# Homo sapiens ARHGAP27 (Rho GTPase-activating protein 27)

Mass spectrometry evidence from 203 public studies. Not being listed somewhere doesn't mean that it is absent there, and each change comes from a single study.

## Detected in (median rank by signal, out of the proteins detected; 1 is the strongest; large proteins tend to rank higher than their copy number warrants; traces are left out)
* THP-1 macrophages (Homo sapiens with Vaccinia virus) [#1500 of 7200 (1 study)]
* patient-derived tumoroids [#1700 of 6600 (1 study)]
* kidney [#2000 of 6400 (1 study)]
* intestinal organoid monolayers (Homo sapiens with microbial community) [#2000 of 6300 (1 study)]
* SW1463 cells [#2400 of 8600 (1 study)]
* tonsil [#1900 of 5000 (1 study)]
* CD4+ CAR-T cells [#1900 of 5100 (1 study)]
* iPSC-derived microglia [#2200 of 6700 (2 studies, 1900 to 2600)]
* intermediate monocytes [#1700 of 4100 (1 study)]
* monocytes [#1700 of 3900 (1 study)]
* intestine [#1500 of 2600 (1 study)]
* LS1034 cells [#2700 of 7900 (1 study)]
* spleen [#1800 of 3200 (1 study)]
* blood neutrophils [#2000 of 4000 (6 studies, 910 to 2400)]
* MM.1S cells [#2700 of 6800 (3 studies, 2600 to 3200)]
* neutrophils [#2100 of 3900 (2 studies, 1900 to 2300)]
* iPSC-derived macrophages [#2900 of 7200 (2 studies, 2100 to 3600)]
* OE19 cells [#2000 of 3200 (1 study)]
* organotypic epidermis [#2800 of 6700 (1 study)]
* HPAC cells [#2800 of 6100 (1 study)]
* Hs 578T cells [#2700 of 5500 (1 study)]
* colon goblet cells [#3000 of 6800 (1 study)]
* CD4+CCR6+ T cells [#2500 of 5000 (1 study)]
* Calu-3 cells (Homo sapiens with Severe acute respiratory syndrome coronavirus 2) [#3100 of 7400 (3 studies, 3000 to 4700)]
* peripheral blood mononuclear cells [#2900 of 6300 (3 studies, 1200 to 4000)]
* EGI-1 cells [#2800 of 5800 (1 study)]
* naive T cells [#2700 of 5400 (1 study)]
* AsPC-1 cells [#2700 of 5300 (2 studies, 2700 to 2800)]
* colorectal cancer organoids [#3100 of 6300 (2 studies, 2700 to 3500)]
* THP-1 macrophages [#2900 of 5500 (6 studies, 1400 to 3800)]
* memory T cells [#2900 of 5500 (1 study)]
* renal proximal tubular epithelial cells [#3500 of 7500 (1 study)]
* VL-17A cells [#3200 of 6100 (1 study)]
* NCI-H929 cells [#3800 of 8500 (1 study)]
* transplanted colon organoids [#3400 of 6700 (1 study)]
* Jurkat cells [#3600 of 7500 (7 studies, 3300 to 5100)]
* urothelial cells (Homo sapiens with BK polyomavirus) [#3600 of 7500 (1 study)]
* urothelial cells [#3600 of 7500 (1 study)]
* placenta barrier model [#3500 of 7000 (1 study)]
* esophagus [#3200 of 5900 (2 studies, 3000 to 3400)]
* renal proximal tubular epithelial cells (Homo sapiens with BK polyomavirus) [#3600 of 7500 (1 study)]
* LS180 cells [#4400 of 11000 (1 study)]
* mammary xenograft tumor (Homo sapiens with Mus musculus) [#3800 of 8100 (1 study)]
* microglia [#3600 of 7200 (1 study)]
* lung [#4200 of 9800 (2 studies, 3900 to 4600)]
* GP2d cells [#3400 of 6200 (1 study)]
* CD34+ hematopoietic stem/progenitor cells [#3600 of 7000 (1 study)]
* jejunal enterocytes [#3400 of 6200 (1 study)]
* HepG2 cells [#4000 of 8200 (3 studies, 3200 to 6400)]
* skin organoid epidermis [#3700 of 7100 (1 study)]
* mobilized peripheral blood CD34+ cells [#4000 of 8300 (1 study)]
* RC-K8 cells [#3900 of 7800 (1 study)]
* intestinal epithelial cell monolayers [#3300 of 5500 (1 study)]
* H441 cells [#3900 of 7700 (2 studies, 3200 to 4500)]
* colon organoids [#3800 of 7500 (1 study)]
* enteroids [#3500 of 6300 (1 study)]
* KBM-7 cells [#3900 of 7500 (1 study)]
* A549-ACE2 cells (Homo sapiens with Severe acute respiratory syndrome coronavirus 2) [#3600 of 6300 (1 study)]
* lymphoma cell lines [#4300 of 9100 (1 study)]
* colon cancer cells [#3500 of 6100 (1 study)]
* Calu-3 cells [#3900 of 7400 (2 studies, 2900 to 4900)]
* MOLT-4 cells [#3400 of 5600 (2 studies, 3200 to 3600)]
* OE33 cells [#3100 of 4600 (2 studies, 2400 to 3800)]
* leukemic stem/progenitor cells [#4000 of 7800 (1 study)]
* Caco-2 cells [#3800 of 6800 (3 studies, 1900 to 4900)]
* melanoma [#3900 of 7300 (1 study)]
* A549-ACE2 cells [#3600 of 6300 (1 study)]
* T-ALL cells [#4000 of 7500 (1 study)]
* CD8+ CAR-T cells [#3700 of 6400 (1 study)]
* synovial membrane [#3800 of 7000 (1 study)]
* PC-3 cells [#4000 of 7500 (4 studies, 3200 to 4300)]
* keratinocytes [#3300 of 4900 (1 study)]
* HPAF-II cells [#3300 of 4900 (1 study)]
* bone marrow plasma cells [#3600 of 5900 (1 study)]
* head and neck squamous cell carcinoma tumor [#4500 of 9200 (1 study)]
* vertebra bone marrow [#3500 of 5400 (1 study)]
* bronchial epithelial cells (Homo sapiens with Severe acute respiratory syndrome-related coronavirus) [#3500 of 5400 (1 study)]
* T cells [#3400 of 5100 (1 study)]
* AML cells [#3700 of 6200 (2 studies, 3700 to 3800)]
* KM12SM cells [#3900 of 6700 (1 study)]
* THP-1 cells [#3800 of 6200 (5 studies, 2200 to 4300)]
* lung endothelial cells [#4400 of 8500 (1 study)]
* SEM cells [#4300 of 8100 (1 study)]
* jejunal mucosa [#3900 of 6400 (1 study)]
* colon [#3300 of 4800 (3 studies, 3100 to 4200)]
* MCF7 cells [#4400 of 8300 (3 studies, 4200 to 5700)]
* Ramos cells [#4000 of 6700 (2 studies, 3600 to 4400)]
* metastatic pancreatic ductal adenocarcinoma tumor [#4100 of 7000 (1 study)]
* U937 cells [#4100 of 6800 (2 studies, 3700 to 4500)]
* MDA-MB-468 cells [#4600 of 8800 (2 studies, 4300 to 5000)]
* cancer cell lines [#4000 of 6600 (1 study)]
* KM12C cells [#4100 of 6800 (1 study)]
* monocyte-derived macrophages [#3700 of 5700 (3 studies, 2400 to 4000)]
* DLD-1 cells [#4400 of 7800 (4 studies, 1600 to 6100)]
* pancreatic stroma [#3700 of 5300 (1 study)]
* HT-29 cells [#4900 of 9100 (3 studies, 3900 to 5100)]
* endothelial colony forming cells [#4600 of 8300 (1 study)]
* U1 cells (Homo sapiens with Human immunodeficiency virus 1) [#4100 of 6400 (1 study)]
* BT-20 cells [#4600 of 8100 (1 study)]
* Caco-2 cells (Homo sapiens with Severe acute respiratory syndrome coronavirus 2) [#4100 of 6300 (2 studies, 3400 to 4800)]
* JJN-3 cells [#4700 of 8400 (1 study)]
* OCI-Ly1 cells [#4600 of 7900 (1 study)]
* PSN1 cells [#4900 of 8900 (1 study)]
* HCT116 cells [#4600 of 7800 (9 studies, middle half 3900 to 5100)]
* cardiac endothelial cells [#4800 of 8400 (1 study)]
* A549 cells [#4200 of 6500 (1 study)]
* colorectal tumor [#4700 of 8000 (2 studies, 4000 to 5400)]
* liver metastasis [#4400 of 7000 (1 study)]
* cultured breast cell line [#4400 of 6900 (1 study)]
* kidney endothelial cells [#4800 of 8500 (1 study)]
* 22Rv1 cells [#4500 of 7300 (1 study)]
* EBC-1 cells [#4400 of 7100 (1 study)]
* pancreatic cancer cells [#4400 of 7000 (2 studies, 3800 to 5000)]
* TEX cells [#4300 of 6800 (1 study)]
* ovarian tumor [#4600 of 7300 (1 study)]
* MV4-11 cells [#4600 of 7400 (3 studies, 4600 to 6100)]
* HaCaT cells [#5100 of 9000 (2 studies, 4400 to 5800)]
* BT-474 cells [#4200 of 6100 (3 studies, 2000 to 6300)]
* SW620 cells [#4400 of 6700 (2 studies, 4400 to 4500)]
* SW480 cells [#4500 of 6900 (5 studies, 3200 to 5600)]
* breast tumor [#4500 of 6700 (1 study)]
* gastric cancer cell lines [#4800 of 7500 (1 study)]
* mesenchymal stem cells [#4800 of 7500 (1 study)]
* NCI-H2030 cells [#4900 of 7900 (1 study)]
* jejunal enteroids [#4600 of 6700 (1 study)]
* SNU-C5 cells (Homo sapiens with Escherichia coli) [#5300 of 9100 (1 study)]
* SNU-C5 cells [#5000 of 8000 (1 study)]
* MIA PaCa-2 cells [#5300 of 8600 (1 study)]
* Huh7 cells [#6000 of 11000 (1 study)]
* MDA-MB-231 cells [#5600 of 9300 (5 studies, 2400 to 6500)]
* LP-1 cells [#5200 of 8100 (1 study)]
* HMC3 cells [#5300 of 8200 (1 study)]
* A431 cells [#5300 of 8000 (2 studies)]
* HEK293 cells [#5900 of 9800 (2 studies, 5300 to 6500)]
* Flp-In T-REx 293 cells [#5600 of 8300 (1 study)]
* brain endothelial cells [#5600 of 8500 (1 study)]
* cultured cancer cells [#5600 of 8300 (1 study)]
* OPM-2 cells [#5600 of 8100 (1 study)]
* HUVEC [#5700 of 8500 (1 study)]
* LNCaP cells [#5800 of 8800 (1 study)]
* liver endothelial cells [#5700 of 8400 (1 study)]
* MCF10A cells [#5700 of 8400 (2 studies, 5100 to 6300)]
* prostate cancer cells [#6400 of 9600 (1 study)]
* SK-MEL-28 cells [#7100 of 11000 (1 study)]

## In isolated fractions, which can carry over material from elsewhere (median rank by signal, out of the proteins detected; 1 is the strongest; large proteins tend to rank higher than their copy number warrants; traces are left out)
* amniotic fluid, extracellular vesicles [#870 of 3400 (1 study)]
* LS1034 cells, culture medium [#1500 of 5700 (1 study)]

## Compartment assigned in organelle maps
* cytosol [HEK293 cells]

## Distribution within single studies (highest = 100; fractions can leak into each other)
* haematopoietic and lymphoid cancer cell lines 100, large intestine cancer cell lines 97, pancreas cancer cell lines 92, stomach cancer cell lines 82, down to thyroid cancer cells 23
* HCC1937 cells 100, HCC1599 cells 92, MDA-MB-468 cells 68, HCC2157 cells 65, down to BT-549 cells 26
* RPMI-8402 cells 100, TALL-104 cells 64, COG-LL-394h cells 51, NALL-1 cells 50, down to HPB-ALL cells 8
* Jurkat cells 100, CAL-33 cells 64, HEK293T cells 12
* AsPC-1 cells 100, HPAC cells 94, Panc 10.05 cells 31, SW1990 cells 16, down to PANC-1 cells 4

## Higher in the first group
* nsp15 H235A EndoU mutant vs wild-type SARS-CoV-2 (72 h) — human stem cell-derived lung alveolar type II epithelial cells — quantified only in H235A 72h (n=3)
* nsp15 K290A EndoU mutant vs wild-type SARS-CoV-2 (72 h) — human stem cell-derived lung alveolar type II epithelial cells — quantified only in K290A 72h (n=3)
* 1% O2 for 24 h then 24 h normoxia vs healthy normoxia — choroid plexus organoids grown from a human stem cell line — 7.1× (n=9)
* differentiated cells vs stem cells — differentiated epithelial cells of human colon organoids grown in vitro vs stem cells of human colon organoids grown in vitro — 1.8× (n=3)
* embryoid body differentiation vs undifferentiated stem cells — embryoid bodies differentiated from human HS980 embryonic stem cells vs human HS980 embryonic stem cells — 1.8× (n=3)
* HSV-1 infection 36 h vs 0 h — human gingival fibroblasts cultured in vitro — quantified only in 36 h (n=3)
* HSV-1 infection 48 h vs 0 h — human gingival fibroblasts cultured in vitro — quantified only in 48 h (n=3)
* HSV-1 infection 72 h vs 0 h — human gingival fibroblasts cultured in vitro — quantified only in 72 h (n=3)
* gefitinib-resistant HCC827/GR vs parental HCC827 — human HCC827 lung adenocarcinoma cells — 2× (n=3)
* chronic heat stress 39 °C for 4 days vs 37 °C, Hsp90α knockout — human HEK293T cells — 1.7× (n=3)
* day 17 of differentiation vs day 0 — human induced pluripotent stem cells differentiated into keratinocytes in culture — 1.8× (n=5)
* day 7 of neuronal differentiation vs undifferentiated iPSCs — human KOLF2.1J iPSCs differentiated into neurons in culture — 12× (n=5)
* day 10 of neuronal differentiation vs undifferentiated iPSCs — human KOLF2.1J iPSCs differentiated into neurons in culture — 15× (n=5)
* day 14 of neuronal differentiation vs undifferentiated iPSCs — human KOLF2.1J iPSCs differentiated into neurons in culture — 13× (n=5)
* day 21 of neuronal differentiation vs undifferentiated iPSCs — human KOLF2.1J iPSCs differentiated into neurons in culture — 21× (n=5)
* day 28 of neuronal differentiation vs undifferentiated iPSCs — human KOLF2.1J iPSCs differentiated into neurons in culture — 20× (n=5)
* apical-out suspension culture vs Matrigel culture, both in differentiation medium for 6 days — human jejunal enteroids derived from adult stem cells — 2.9× (n=4)
* tamoxifen-resistant (TAMR) vs parental, both serum-starved and unstimulated — human MCF7 breast cancer cells — 1.7× (n=3)
* tamoxifen-resistant (TAMR) cells with 4-hydroxytamoxifen vs parental cells in normal medium — human MCF7 breast cancer cells — 1.7× (n=3)
* long-term estrogen deprivation vs parental regular medium — human MCF7 breast cancer cells — 1.7× (n=3)
* 100 nM crenolanib vs DMSO control — extracellular vesicles secreted by human MOLM-14 acute myeloid leukemia cells — 1.4× (n=3)
* day 59 duct-like organoids vs day 13 pancreatic progenitors — pancreatic cells differentiated in vitro from human embryonic stem cell line HUES8 — 2.8× (n=3)
* 5 uM brequinar (7 days) vs DMSO — human PaTu-8902 pancreatic cancer cells — 1.3× (n=3)
* PC3 prostate cancer cells vs benign RWPE-1 cells, both in MEM — human PC3 prostate cancer cells vs human RWPE-1 benign prostate epithelial cells — 1.8× (n=3)
* CTCF degradation by IAA (24 h) vs untreated — human SEM B-cell acute lymphoblastic leukemia cells carrying an auxin-inducible degron on CTCF — 1.3× (n=3)
* CTCF degradation by IAA (48 h) vs untreated — human SEM B-cell acute lymphoblastic leukemia cells carrying an auxin-inducible degron on CTCF — 1.5× (n=3)
* periprosthetic joint infection vs non-infectious arthroplasty failure — sonicate fluid from arthroplasty components removed at revision surgery from people — 2.5× (n=24)
* 2% DMSO vs N2B27 medium without DMSO — human naive pluripotent stem cells differentiated in 2D culture toward trophectoderm — 1.6×
* DON vs untreated — human U1 promonocytic cells latently infected with HIV-1 — 1.4× (n=3)
* DON plus prostratin vs untreated — human U1 promonocytic cells latently infected with HIV-1 — 1.5× (n=3)
* DON vs untreated — human U937 promonocytic cells — 1.5× (n=3)
* DON plus prostratin vs untreated — human U937 promonocytic cells — 1.6× (n=3)
* 100 mM ethanol for 48 h vs untreated — human VL-17A cells (HepG2 derivative overexpressing alcohol dehydrogenase and CYP2E1) — 1.5× (n=5)

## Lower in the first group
* 22Rv1 prostate cancer cells vs benign RWPE-1 cells, both in MEM — human 22Rv1 prostate cancer cells vs human RWPE-1 benign prostate epithelial cells — quantified only in RWPE-1 MEM (n=3)
* EBV infection (2 days) vs uninfected — primary B cells isolated from human peripheral blood and cultured — 2.4× (n=3)
* EBV infection (4 days) vs uninfected — primary B cells isolated from human peripheral blood and cultured — 2.6× (n=3)
* EBV infection (7 days) vs uninfected — primary B cells isolated from human peripheral blood and cultured — 2.7× (n=3)
* EBV infection (14 days) vs uninfected — primary B cells isolated from human peripheral blood and cultured — 2.9× (n=3)
* EBV infection (28 days) vs uninfected — primary B cells isolated from human peripheral blood and cultured — 2.8× (n=3)
* ARDS vs healthy control — sorted CD14++CD16- classical blood monocytes of adults — 2.1× (n=4)
* NCGC-6782 (1 µM, 24 h) vs DMSO — human HT-1080 cells — 3.5× (n=4)
* day 2 vs day 0 of neuronal differentiation — H9 human embryonic stem cells differentiating into induced neurons by NGN2 induction — 1.4× (n=2)
* day 4 vs day 0 of neuronal differentiation — H9 human embryonic stem cells differentiating into induced neurons by NGN2 induction — 2.5× (n=2)
* day 6 vs day 0 of neuronal differentiation — H9 human embryonic stem cells differentiating into induced neurons by NGN2 induction — 4.6× (n=2)
* day 8 vs day 0 of neuronal differentiation — H9 human embryonic stem cells differentiating into induced neurons by NGN2 induction — 5.3× (n=2); this study has 2 more such comparisons
* large cell neuroendocrine carcinoma vs adenocarcinoma — early-stage non-small cell lung cancer tumours — 1.5× (n=10)

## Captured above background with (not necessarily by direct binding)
* Kv1.3-TurboID fusion pull-down vs non-TurboID control pull-down — streptavidin pull-downs of biotinylated proteins from human Jurkat T cells — quantified only in Kv1.3-TurboID (n=3)
* 1 µM XO44 probe vs no probe (DMSO only) — XO44 probe pull-downs from human MV4-11 cells — quantified only in Probe only (n=2)

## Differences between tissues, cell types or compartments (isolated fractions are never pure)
* nucleus vs cytosol, resting cells — Homo sapiens CD4+ T cells — 2.4× lower (n=3)
* membrane/organelle fraction vs cytosol, resting cells — Homo sapiens CD4+ T cells — 2.2× lower (n=3)

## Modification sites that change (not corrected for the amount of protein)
* S182 phosphorylation (Q6ZUM4): 10% serum (10 min) vs untreated — human DLD-1 cells — 1.5× lower (n=4)
* S239 phosphorylation (Q6ZUM4): additional 10% serum (10 min) vs untreated — human SU-DHL-4 cells — 1.5× higher (n=4)
* S249 phosphorylation (Q6ZUM4): SCF (30 min) vs untreated — human skin-derived mast cells cultured from skin — quantified only in SCF 30 min (n=3)
* S249 phosphorylation (Q6ZUM4): SCF (30 min) vs untreated — human skin-derived mast cells cultured from foreskin tissue — quantified only in SCF 30 min (n=3)
* S456 phosphorylation (Q6ZUM4): 10% serum (10 min) vs untreated — human BT-474 cells — 23× higher (n=4)
* S466 phosphorylation (Q6ZUM4): MRTX1257 (72 h) vs DMSO — human NCI-H358 lung cancer cells — 1.4× lower (n=4)
* S466 phosphorylation (Q6ZUM4): DYRK1B-SFB overexpression (doxycycline, 36 h) vs DYRK1B control line — human RPE1 epithelial cells — 1.8× lower (n=2)
* S466 phosphorylation (Q6ZUM4): DYRK1A(WT)-SFB overexpression vs parental — human RPE-1 retinal pigment epithelial cells — 1.5× lower (n=4)
* S466 phosphorylation (Q6ZUM4): SCF (30 min) vs untreated — human skin-derived mast cells cultured from skin — 2.4× lower (n=3)
* S466 phosphorylation (Q6ZUM4): SCF (30 min) vs untreated — human skin-derived mast cells cultured from foreskin tissue — 2.4× lower (n=3)
* S466 phosphorylation (Q6ZUM4): 4 days vs 0 min of differentiation — human pluripotent stem cells differentiating into cerebral organoids — 1.5× lower (n=4)
* S466 phosphorylation (Q6ZUM4): 8 days vs 0 min of differentiation — human pluripotent stem cells differentiating into cerebral organoids — 1.5× lower (n=4)
* S632 phosphorylation (Q6ZUM4): activation for 15 min vs unstimulated — human Jurkat T cells — 1.5× lower (n=3)
* S632 phosphorylation (Q6ZUM4): activation for 6 h vs unstimulated — human Jurkat T cells — 2.2× lower (n=3)
* S633 phosphorylation (Q6ZUM4): 30 min anti-IgM stimulation vs unstimulated, both with DMSO solvent — human BL-2 Burkitt lymphoma cells — 1.4× lower (n=2)
* S633 phosphorylation (Q6ZUM4): MRTX1257 (24 h) vs DMSO — human MIA PaCa-2 pancreatic cancer cells — 1.3× lower (n=4)
* S633 phosphorylation (Q6ZUM4): brigatinib (2.5 µM, 1 h) vs untreated — human OVCAR-8 ovarian cancer cells — 1.7× lower (n=3)
* S633 phosphorylation (Q6ZUM4): brigatinib (2.5 µM, 24 h) vs untreated — human OVCAR-8 ovarian cancer cells — 1.8× lower (n=3)
* S633 phosphorylation (Q6ZUM4): MRTX1257 (72 h) vs DMSO — human SW837 colorectal cancer cells — 1.3× lower (n=4)
* S638 phosphorylation (Q6ZUM4): soluble Siglec-9 glycopolypeptide vs vehicle, both with LPS for 5 min — CMAS knockout THP-1 macrophages stimulated with LPS — 1.7× higher (n=3)
* S638 phosphorylation (Q6ZUM4): lipid-tethered Siglec-9 glycopolypeptide vs vehicle, both with LPS for 5 min — CMAS knockout THP-1 macrophages stimulated with LPS — 4.4× higher (n=3)
* S84 phosphorylation (Q6ZUM4): 10% serum (10 min) vs untreated — human BT-474 cells — 4× higher (n=4)
* S84 phosphorylation (Q6ZUM4): 10% serum (10 min) vs untreated — human DLD-1 cells — 4.2× higher (n=4)
* S84 phosphorylation (Q6ZUM4): 10% serum (10 min) vs untreated — human HaCaT cells — 28× higher (n=4)
* T680 phosphorylation (Q6ZUM4): 10% serum (10 min) vs untreated — human HaCaT cells — 2.4× higher (n=4)